== Clathrin light chain B (CLTB), Bos taurus [P04975] ==

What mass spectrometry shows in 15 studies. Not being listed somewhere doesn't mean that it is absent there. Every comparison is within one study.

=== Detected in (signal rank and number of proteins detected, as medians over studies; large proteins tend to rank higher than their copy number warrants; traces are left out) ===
* anterior pituitary; no. 510 of 3800 (1 study)
* testis; no. 580 of 4400 (1 study)
* cerebral cortex; no. 380 of 1200 (1 study)
* arcuate nucleus; no. 720 of 4300 (1 study)
* blastocyst; no. 760 of 2300 (1 study)
* MDBK cells; no. 960 of 3100 (1 study)
* MDBK cells (Bos taurus with Caprine alphaherpesvirus 1); no. 960 of 3100 (1 study)
* rumen epithelium; no. 1000 of 3000 (1 study)
* kidney; no. 1600 of 5200 (1 study)
* endometrial epithelial cells; no. 1000 of 1700 (1 study)
* corpus luteum; no. 1100 of 1700 (1 study)
* granulosa cells; no. 1700 of 4100 (1 study)
* myoblasts; no. 2400 of 4800 (1 study)

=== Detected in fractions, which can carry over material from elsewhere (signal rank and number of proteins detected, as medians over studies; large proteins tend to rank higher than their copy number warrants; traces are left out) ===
* uterine fluid, extracellular vesicles; no. 250 of 1200 (1 study)
* rod outer segments, membranes; no. 680 of 2900 (1 study)

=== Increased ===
* corpus luteum of German Fleckvieh dairy cows; estrous cycle day 8-12 vs day 5-7: 1.9-fold (n=8)
* primary bovine myoblast lines derived from skeletal muscle and expanded in culture; conventional differentiation medium vs undifferentiated myoblasts in myoblast medium: 1.6-fold (n=2)

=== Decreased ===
* small extracellular vesicles isolated by ultracentrifugation from foetal bovine serum; heat inactivation after EV depletion vs no heat inactivation: 3.2-fold (n=3)